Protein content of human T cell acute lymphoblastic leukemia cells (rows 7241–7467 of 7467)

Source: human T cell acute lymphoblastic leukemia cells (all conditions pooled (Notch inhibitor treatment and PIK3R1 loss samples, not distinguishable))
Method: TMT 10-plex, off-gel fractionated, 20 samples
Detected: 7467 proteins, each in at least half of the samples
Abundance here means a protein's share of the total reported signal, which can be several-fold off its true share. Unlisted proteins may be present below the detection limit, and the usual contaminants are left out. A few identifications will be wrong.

Zinc finger protein 544 (ZNF544): 0.17 ppm; Putative monooxygenase p33MONOX (KIAA1191): 0.17 ppm, found in 10 of 20; Proton-activated chloride channel (PACC1): 0.17 ppm, found in 10 of 20; Ankyrin repeat and BTB/POZ domain-containing protein 1 (ABTB1): 0.17 ppm, found in 10 of 20; TBC1 domain family member 14 (TBC1D14): 0.17 ppm; Ankyrin repeat domain-containing protein 12 (ANKRD12): 0.17 ppm; PRKC apoptosis WT1 regulator protein (PAWR): 0.17 ppm, found in 10 of 20; Intermediate conductance calcium-activated potassium channel protein 4 (KCNN4): 0.17 ppm; Tubulin epsilon and delta complex protein 1 (TEDC1): 0.17 ppm; Homeobox protein Meis1 (MEIS1): 0.17 ppm; Sesquipedalian-1 (PHETA1): 0.17 ppm; Hexosyltransferase (B3GALNT2): 0.17 ppm; A-kinase anchor protein 5 (AKAP5): 0.17 ppm, found in 10 of 20; Dihydropyrimidinase-related protein 3 (DPYSL3): 0.17 ppm, found in 10 of 20; PARP-1 binding protein (PARPBP): 0.16 ppm, found in 10 of 20; DALR anticodon-binding domain-containing protein 3 (DALRD3): 0.16 ppm; Secretory carrier-associated membrane protein 4 (SCAMP4): 0.16 ppm, found in 10 of 20; RNA-binding protein MEX3D (MEX3D): 0.16 ppm; Trans-acting T-cell-specific transcription factor GATA-3 (GATA3): 0.16 ppm, found in 10 of 20; Nephrocystin-4 (NPHP4): 0.16 ppm; Signal-induced proliferation-associated 1-like protein 2 (SIPA1L2): 0.16 ppm; Transmembrane protein 184B (TMEM184B): 0.16 ppm, found in 10 of 20; E3 ubiquitin-protein ligase RNFT2 (RNFT2): 0.16 ppm, found in 19 of 20; Actin, alpha skeletal muscle (ACTA1): 0.16 ppm; Nucleosome assembly protein 1-like 5 (NAP1L5): 0.16 ppm; Alpha-helical coiled-coil rod protein (CCHCR1): 0.16 ppm; Neurotrophin receptor-interacting factor homolog (ZNF274): 0.16 ppm, found in 10 of 20; Telomerase protein component 1 (TEP1): 0.16 ppm.
Mitotic-spindle organizing protein 2A (MZT2A): 0.16 ppm; Zinc finger and SCAN domain-containing protein 5A (ZSCAN5A): 0.16 ppm; Prolow-density lipoprotein receptor-related protein 1 (LRP1): 0.16 ppm, found in 10 of 20; SUN domain-containing ossification factor (SUCO): 0.16 ppm, found in 10 of 20; Zinc finger protein 33A (ZNF33A): 0.16 ppm, found in 10 of 20; Cyclic AMP-dependent transcription factor ATF-6 beta (ATF6B): 0.16 ppm, found in 10 of 20; Zinc finger protein 7 (ZNF7): 0.16 ppm, found in 10 of 20; Integral membrane protein DGCR2/IDD (DGCR2): 0.15 ppm; Zinc finger protein 829 (ZNF829): 0.15 ppm, found in 10 of 20; Hydroxylysine kinase (HYKK): 0.15 ppm, found in 10 of 20; t-SNARE domain-containing protein 1 (TSNARE1): 0.15 ppm, found in 19 of 20; Transmembrane protein 41B (TMEM41B): 0.15 ppm; Phospholipid-transporting ATPase ABCA1 (ABCA1): 0.15 ppm; Mastermind-like protein 1 (MAML1): 0.15 ppm, found in 10 of 20; Mastermind-like protein 3 (MAML3): 0.15 ppm; IQ domain-containing protein C (IQCC): 0.15 ppm, found in 10 of 20; Transmembrane protein PVRIG (PVRIG): 0.15 ppm, found in 10 of 20; Rho GTPase-activating protein 23 (ARHGAP23): 0.15 ppm, found in 10 of 20; FLYWCH-type zinc finger-containing protein 1 (FLYWCH1): 0.15 ppm, found in 10 of 20; Zinc finger protein 594 (ZNF594): 0.15 ppm; FYVE, RhoGEF and PH domain-containing protein 1 (FGD1): 0.15 ppm, found in 10 of 20; Ankyrin repeat domain-containing protein 46 (ANKRD46): 0.15 ppm, found in 10 of 20; UBX domain-containing protein 2B (UBXN2B): 0.15 ppm; Proline-rich protein 5-like (PRR5L): 0.15 ppm; Peripheral-type benzodiazepine receptor-associated protein 1 (TSPOAP1): 0.15 ppm; Amyloid beta precursor like protein 2 (APLP2): 0.15 ppm, found in 10 of 20; Inositol-trisphosphate 3-kinase A (ITPKA): 0.15 ppm; RNA-binding protein MEX3B (MEX3B): 0.14 ppm.
Coronin (CORO6): 0.14 ppm; SH2 domain-containing protein 2A (SH2D2A): 0.14 ppm, found in 10 of 20; Metal regulatory transcription factor 1 (MTF1): 0.14 ppm, found in 18 of 20; Protein phosphatase 1 regulatory subunit 3D (PPP1R3D): 0.14 ppm, found in 10 of 20; Ubiquitin carboxyl-terminal hydrolase (USP45): 0.14 ppm; KAT8 regulatory NSL complex subunit 1-like protein (KANSL1L): 0.14 ppm, found in 10 of 20; Monoacylglycerol lipase ABHD2 (ABHD2): 0.14 ppm, found in 10 of 20; Arf-GAP with Rho-GAP domain, ANK repeat and PH domain-containing protein 2 (ARAP2): 0.14 ppm, found in 10 of 20; Zinc finger protein 518B (ZNF518B): 0.14 ppm, found in 10 of 20; Leucine-zipper-like transcriptional regulator 1 (LZTR1): 0.14 ppm, found in 10 of 20; Tight junction protein ZO-1 (TJP1): 0.13 ppm; Vitamin K-dependent gamma-carboxylase (GGCX): 0.13 ppm, found in 10 of 20; Katanin-interacting protein (KATNIP): 0.13 ppm; DNA cross-link repair 1A protein (DCLRE1A): 0.13 ppm, found in 10 of 20; Zinc finger FYVE domain-containing protein 21 (ZFYVE21): 0.13 ppm, found in 10 of 20; Probable E3 ubiquitin-protein ligase DTX3 (DTX3): 0.13 ppm; Thioredoxin-like protein 4B (TXNL4B): 0.13 ppm, found in 10 of 20; Ataxin-7-like protein 1 (ATXN7L1): 0.13 ppm, found in 10 of 20; E3 ubiquitin-protein ligase MGRN1 (MGRN1): 0.13 ppm, found in 10 of 20; Protein FAM135A (FAM135A): 0.13 ppm, found in 10 of 20; Tubulinyl-Tyr carboxypeptidase 2 (VASH2): 0.13 ppm; Septin-5 (SEPTIN5): 0.13 ppm, found in 10 of 20; S-geranylgeranyl-glutathione receptor P2RY8 (P2RY8): 0.13 ppm, found in 10 of 20; INO80 complex subunit D (INO80D): 0.13 ppm; Zinc finger protein 20 (ZNF20): 0.12 ppm, found in 10 of 20; Scm-like with four MBT domains protein 2 (SFMBT2): 0.12 ppm, found in 10 of 20; Histone H1t (H1-6): 0.12 ppm, found in 10 of 20; Zinc finger protein 649 (ZNF649): 0.12 ppm.
PiggyBac transposable element-derived protein 1 (PGBD1): 0.12 ppm, found in 10 of 20; Transmembrane protein 94 (TMEM94): 0.12 ppm; T-cell immunomodulatory protein (ITFG1): 0.12 ppm; Plexin domain-containing protein 2 (PLXDC2): 0.12 ppm; Rab-interacting lysosomal protein (RILP): 0.12 ppm, found in 10 of 20; Acetyl-coenzyme A synthetase, cytoplasmic (ACSS2): 0.12 ppm, found in 10 of 20; BTB/POZ domain-containing adapter for CUL3-mediated RhoA degradation protein 1 (KCTD13): 0.12 ppm; Transducin-like enhancer protein 1 (TLE1): 0.12 ppm; Sodium/hydrogen exchanger 8 (SLC9A8): 0.12 ppm, found in 10 of 20; Zinc finger and BTB domain-containing protein 34 (ZBTB34): 0.11 ppm; Protein O-mannosyl-transferase 2 (POMT2): 0.11 ppm, found in 17 of 20; MAP kinase-interacting serine/threonine-protein kinase 2 (MKNK2): 0.11 ppm, found in 10 of 20; Methylcytosine dioxygenase TET1 (TET1): 0.11 ppm, found in 10 of 20; PH domain leucine-rich repeat-containing protein phosphatase 1 (PHLPP1): 0.11 ppm; DENN domain-containing protein 1C (DENND1C): 0.11 ppm, found in 10 of 20; Tribbles homolog 3 (TRIB3): 0.11 ppm; THAP domain-containing protein 7 (THAP7): 0.11 ppm, found in 10 of 20; Zinc finger and SCAN domain-containing protein 20 (ZSCAN20): 0.11 ppm, found in 10 of 20; Thrombospondin-3 (THBS3): 0.11 ppm, found in 10 of 20; Uridine diphosphate glucose pyrophosphatase NUDT22 (NUDT22): 0.1 ppm; DNA excision repair protein ERCC-6-like 2 (ERCC6L2): 0.1 ppm, found in 10 of 20; RNA-binding E3 ubiquitin-protein ligase MEX3C (MEX3C): 0.1 ppm, found in 10 of 20; Zinc finger protein 490 (ZNF490): 0.1 ppm; N-acetylneuraminate lyase (NPL): 0.1 ppm; Adherens junction-associated protein 1 (AJAP1): 0.099 ppm, found in 10 of 20; Zinc finger protein 90 homolog (ZFP90): 0.099 ppm; Tumor necrosis factor receptor superfamily member 19L (RELT): 0.097 ppm, found in 10 of 20; Protein BTG1 (BTG1): 0.097 ppm, found in 10 of 20.
Zinc finger protein 446 (ZNF446): 0.095 ppm, found in 10 of 20; Zinc finger protein 32 (ZNF32): 0.093 ppm, found in 10 of 20; Potassium voltage-gated channel subfamily A member 3 (KCNA3): 0.092 ppm; Sulfate transporter (SLC26A2): 0.091 ppm; E3 ubiquitin-protein ligase pellino homolog 2 (PELI2): 0.087 ppm, found in 10 of 20; FGGY carbohydrate kinase domain-containing protein (FGGY): 0.086 ppm; Pro-interleukin-16 (IL16): 0.085 ppm, found in 10 of 20; Uncharacterized protein C14orf93 (C14orf93): 0.084 ppm, found in 10 of 20; Fibronectin (FN1): 0.084 ppm, found in 10 of 20; Transcription factor HES-4 (HES4): 0.082 ppm, found in 10 of 20; DCN1-like protein 4 (DCUN1D4): 0.081 ppm; Tensin-1 (TNS1): 0.081 ppm, found in 10 of 20; Regulator of hemoglobinization and erythroid cell expansion protein (RHEX): 0.08 ppm, found in 10 of 20; Collagen alpha-1(XIX) chain (COL19A1): 0.079 ppm, found in 10 of 20; Ankyrin repeat domain-containing protein 33B (ANKRD33B): 0.079 ppm, found in 10 of 20; Protein phosphatase 1 regulatory subunit 3E (PPP1R3E): 0.079 ppm, found in 10 of 20; Proline-rich transmembrane protein 3 (PRRT3): 0.077 ppm, found in 10 of 20; MTOR-associated protein MEAK7 (MEAK7): 0.077 ppm; E3 SUMO-protein ligase PIAS3 (PIAS3): 0.075 ppm; Arf-GAP with GTPase, ANK repeat and PH domain-containing protein 1 (AGAP1): 0.075 ppm, found in 10 of 20; Ankyrin repeat and SAM domain-containing protein 3 (ANKS3): 0.074 ppm, found in 10 of 20; Transcriptional adapter (TADA2A): 0.074 ppm; Protein hinderin (KIAA1328): 0.073 ppm; Glycosylated lysosomal membrane protein (GLMP): 0.073 ppm; cAMP-responsive element modulator (CREM): 0.072 ppm, found in 10 of 20; E3 ubiquitin-protein ligase RNF6 (RNF6): 0.072 ppm; Zinc finger protein 620 (ZNF620): 0.071 ppm, found in 10 of 20; Phosphoinositide 3-kinase adapter protein 1 (PIK3AP1): 0.071 ppm, found in 10 of 20.
SH2B adapter protein 3 (SH2B3): 0.071 ppm, found in 10 of 20; Iroquois-class homeodomain protein IRX-3 (IRX3): 0.071 ppm, found in 10 of 20; Diacylglycerol O-acyltransferase 1 (DGAT1): 0.07 ppm, found in 10 of 20; Angiomotin-like protein 1 (AMOTL1): 0.07 ppm, found in 10 of 20; Zinc finger protein 74 (ZNF74): 0.068 ppm; THAP domain-containing protein 8 (THAP8): 0.066 ppm, found in 10 of 20; Solute carrier family 12 member 4 (SLC12A4): 0.065 ppm; Zinc finger protein 628 (ZNF628): 0.064 ppm, found in 10 of 20; Lipoyltransferase 1, mitochondrial (LIPT1): 0.064 ppm; Ubiquitin thioesterase ZRANB1 (ZRANB1): 0.063 ppm, found in 10 of 20; Zinc finger protein 784 (ZNF784): 0.063 ppm, found in 10 of 20; Ubiquitin carboxyl-terminal hydrolase 43 (USP43): 0.062 ppm, found in 10 of 20; CAP-Gly domain-containing linker protein 3 (CLIP3): 0.061 ppm; AP-5 complex subunit beta-1 (AP5B1): 0.06 ppm, found in 18 of 20; Uncharacterized protein (LOC114841035): 0.058 ppm, found in 10 of 20; FYVE, RhoGEF and PH domain-containing protein 6 (FGD6): 0.057 ppm, found in 10 of 20; Peroxisomal membrane protein PEX16 (PEX16): 0.056 ppm, found in 10 of 20; Forkhead box protein O6 (FOXO6): 0.056 ppm, found in 10 of 20; Zinc finger protein 75A (ZNF75A): 0.056 ppm; Storkhead-box protein 2 (STOX2): 0.056 ppm; Tau-tubulin kinase (TTBK2): 0.053 ppm, found in 10 of 20; Metallo-beta-lactamase domain-containing protein 1 (MBLAC1): 0.053 ppm, found in 10 of 20; IQ domain-containing protein E (IQCE): 0.053 ppm, found in 10 of 20; Zinc finger and BTB domain-containing protein 49 (ZBTB49): 0.051 ppm; Tetratricopeptide repeat protein 28 (TTC28): 0.051 ppm, found in 10 of 20; Prolyl hydroxylase EGLN2 (EGLN2): 0.05 ppm; Sorting nexin-16 (SNX16): 0.05 ppm, found in 10 of 20; Forkhead box protein D2 (FOXD2): 0.05 ppm, found in 10 of 20.
Histone-lysine N-methyltransferase PRDM16 (PRDM16): 0.049 ppm, found in 10 of 20; Transmembrane protein 25 (TMEM25): 0.048 ppm, found in 10 of 20; SEC14-like protein 1 (SEC14L1): 0.047 ppm, found in 10 of 20; Fibronectin type III domain-containing protein 3B (FNDC3B): 0.046 ppm, found in 10 of 20; Zinc finger protein 14 homolog (ZFP14): 0.045 ppm, found in 10 of 20; Lysine-rich coiled-coil protein 1 (KRCC1): 0.044 ppm, found in 10 of 20; Ankyrin repeat and IBR domain-containing protein 1 (ANKIB1): 0.043 ppm, found in 10 of 20; RNA pseudouridylate synthase domain-containing protein 1 (RPUSD1): 0.042 ppm, found in 10 of 20; Outer dynein arm-docking complex subunit 2 (ODAD2): 0.042 ppm, found in 10 of 20; GRB2-associated-binding protein 1 (GAB1): 0.042 ppm, found in 10 of 20; F-box only protein 31 (FBXO31): 0.04 ppm; Protein FAM13A (FAM13A): 0.04 ppm, found in 10 of 20; HUWE1-associated protein modifying stress responses 1 (HAPSTR1): 0.039 ppm, found in 10 of 20; EP300-interacting inhibitor of differentiation 2 (EID2): 0.038 ppm, found in 10 of 20; Kinesin-like protein KIF24 (KIF24): 0.038 ppm; LisH domain-containing protein ARMC9 (ARMC9): 0.037 ppm, found in 10 of 20; AP-4 complex accessory subunit Tepsin (ENTHD2): 0.036 ppm, found in 10 of 20; EMILIN-2 (EMILIN2): 0.034 ppm, found in 10 of 20; Transmembrane protein 237 (TMEM237): 0.033 ppm, found in 10 of 20; F-box/WD repeat-containing protein 9 (FBXW9): 0.033 ppm, found in 10 of 20; Zinc finger protein 629 (ZNF629): 0.032 ppm, found in 10 of 20; RELT-like protein 1 (RELL1): 0.032 ppm; Retrotransposon Gag-like protein 6 (RTL6): 0.031 ppm, found in 10 of 20; Lysosomal-trafficking regulator (LYST): 0.031 ppm, found in 10 of 20; Zinc finger protein 703 (ZNF703): 0.029 ppm, found in 14 of 20; Pleckstrin homology domain-containing family M member 1 (PLEKHM1): 0.028 ppm, found in 10 of 20; Receptor-interacting serine/threonine-protein kinase 4 (RIPK4): 0.028 ppm, found in 10 of 20; E3 ubiquitin-protein ligase HACE1 (HACE1): 0.028 ppm, found in 10 of 20.
KIAA0423, isoform CRA_a (FAM179B): 0.027 ppm, found in 10 of 20; LIM domain-containing protein ajuba (AJUBA): 0.027 ppm, found in 10 of 20; Zinc finger protein 322 (ZNF322): 0.025 ppm, found in 10 of 20; Potassium channel subfamily K member 5 (KCNK5): 0.025 ppm, found in 10 of 20; Zinc finger protein 79 (ZNF79): 0.024 ppm, found in 10 of 20; Kelch-like protein 42 (KLHL42): 0.024 ppm, found in 10 of 20; Dedicator of cytokinesis protein 4 (DOCK4): 0.024 ppm, found in 10 of 20; E3 ubiquitin-protein ligase TRIM47 (TRIM47): 0.023 ppm, found in 10 of 20; Fas-binding factor 1 (FBF1): 0.022 ppm, found in 10 of 20; Zinc finger protein Gfi-1b (GFI1B): 0.022 ppm, found in 10 of 20; Zinc finger protein 232 (ZNF232): 0.022 ppm, found in 10 of 20; Protein phosphatase 1 regulatory subunit 15A (PPP1R15A): 0.021 ppm, found in 10 of 20; Protein Atg16l2 (ATG16L2): 0.02 ppm, found in 10 of 20; Transcription regulator protein BACH2 (BACH2): 0.019 ppm, found in 10 of 20; FERM, ARHGEF and pleckstrin domain-containing protein 2 (FARP2): 0.018 ppm, found in 10 of 20; Dual specificity protein phosphatase CDC14A (CDC14A): 0.018 ppm, found in 10 of 20; Sorting nexin-29 (SNX29): 0.018 ppm, found in 10 of 20; Protein HEG homolog 1 (HEG1): 0.018 ppm, found in 10 of 20; Plexin-B1 (PLXNB1): 0.018 ppm, found in 10 of 20; Protein Mdm4 (MDM4): 0.017 ppm, found in 10 of 20; Actin-binding LIM protein 1 (ABLIM1): 0.017 ppm, found in 10 of 20; F-box/LRR-repeat protein 19 (FBXL19): 0.016 ppm, found in 10 of 20; DEP domain-containing mTOR-interacting protein (DEPTOR): 0.016 ppm, found in 10 of 20; Zinc finger protein 503 (ZNF503): 0.016 ppm, found in 10 of 20; NHS-like protein 3 (NHSL3): 0.015 ppm, found in 13 of 20; Protein FAM8A1 (FAM8A1): 0.013 ppm, found in 10 of 20; Kinase suppressor of Ras 2 (KSR2): 0.012 ppm, found in 10 of 20; Protein dopey-1 (DOPEY1): 0.011 ppm, found in 10 of 20.
Vascular endothelial growth factor A (VEGFA): 0.01 ppm, found in 10 of 20; Poly [ADP-ribose] polymerase (PARP8): 0.0082 ppm, found in 10 of 20; Serine/threonine-protein kinase D3 (PRKD3): 0.0064 ppm, found in 12 of 20.